## SLC9A3R1 (SLC9A3 regulator 1) in Homo sapiens

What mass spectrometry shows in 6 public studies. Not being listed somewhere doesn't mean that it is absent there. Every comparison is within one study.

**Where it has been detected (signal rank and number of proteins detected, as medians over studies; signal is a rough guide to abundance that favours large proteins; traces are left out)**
• ReN-derived astrocytes; rank 980 of 2300 (1 study)
• brain microvascular endothelial cells; rank 2200 of 4900 (3 studies, 1900 to 2400)
• NALM-6 cells; rank 3000 of 8100 (1 study)

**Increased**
• day 59 duct-like organoids vs day 13 pancreatic progenitors — pancreatic cells differentiated in vitro from human embryonic stem cell line HUES8 — 1.5× (n=3)